== Gelsolin (LOC106563231) in Salmo salar ==

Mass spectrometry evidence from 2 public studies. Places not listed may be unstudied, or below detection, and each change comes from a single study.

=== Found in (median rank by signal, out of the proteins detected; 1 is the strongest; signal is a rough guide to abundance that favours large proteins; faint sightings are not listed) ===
* pituitary gland: no. 160 of 9400 (1 study)
* telencephalon: no. 280 of 9700 (1 study)
* medulla oblongata: no. 480 of 9100 (1 study)
* cerebellum: no. 630 of 9300 (1 study)
* optic tectum: no. 650 of 9400 (1 study)
* skin mucus: no. 600 of 860 (1 study)